Title: Metabolites of human A549 lung adenocarcinoma cells treated with amlodipine compared with DMSO vehicle

A549 non-small cell lung cancer cells were grown in serum-containing medium and exposed to amlodipine or to the DMSO solvent alone. Small molecules were then extracted with chloroform and methanol and measured by reversed-phase liquid chromatography–mass spectrometry in positive ion mode. Amlodipine is a dihydropyridine blocker of L-type calcium channels, prescribed for hypertension and being explored as an anticancer agent. The exposure concentration behind this comparison is not specified.

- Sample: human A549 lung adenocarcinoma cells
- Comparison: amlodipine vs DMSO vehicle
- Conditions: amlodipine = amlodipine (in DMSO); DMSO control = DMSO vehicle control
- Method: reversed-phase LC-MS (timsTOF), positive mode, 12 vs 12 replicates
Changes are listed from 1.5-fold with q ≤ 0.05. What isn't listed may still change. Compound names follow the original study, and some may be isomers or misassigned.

Of 119 compounds compared, 6 were higher and 5 lower in “amlodipine” than in “DMSO control”.

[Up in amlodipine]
name	factor	q
Glucosamine	4.8×	1e-09
7-Methylguanine	4.6×	8e-10
dGMP	3.5×	3e-06
6-Methylaminopurine	2.3×	0.002
Thymine	2×	0.0006
5-Methylcytidine	1.8×	0.04

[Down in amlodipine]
molecule	factor	q
Glutathione	2.2×	0.03
Glutamic acid	2.1×	3e-05
Indoleacetic acid	2.1×	0.004
Glycylproline	1.6×	0.002
Urea	1.5×	0.008

Glutathione and glutamic acid both fall, so glutamate-linked metabolism looks altered. Several nucleobase and nucleotide derivatives, such as 7-methylguanine, dGMP and thymine, also increase. Names come from automated matching of mass spectra and should be taken as tentative.